## Desthiobiotin

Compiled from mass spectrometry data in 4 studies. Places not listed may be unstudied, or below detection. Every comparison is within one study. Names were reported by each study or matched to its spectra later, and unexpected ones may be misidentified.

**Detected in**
• cecal contents (Mus musculus): 1 study
• cultured cells (Prochlorococcus marinus): 1 study
• cultured cells (Prochlorococcus marinus with Prochlorococcus phage P-SSP7): 1 study
• open ocean seawater (microbial community): 1 study
• seawater (microbial community): 1 study
• sea ice (microbial community): 1 study

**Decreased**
• non-axenic Prochlorococcus MED4 cultures with associated heterotrophic bacteria | high-dose P-SSP7 infection vs no virus, 24 h | 25× (n=3)
• non-axenic Prochlorococcus MED4 cultures with associated heterotrophic bacteria | high-dose P-SSP7 infection vs no virus, 36 h | 14× (n=3)
• non-axenic Prochlorococcus MED4 cultures with associated heterotrophic bacteria | high-dose P-SSP7 infection vs no virus, 48 h | 130× (n=3)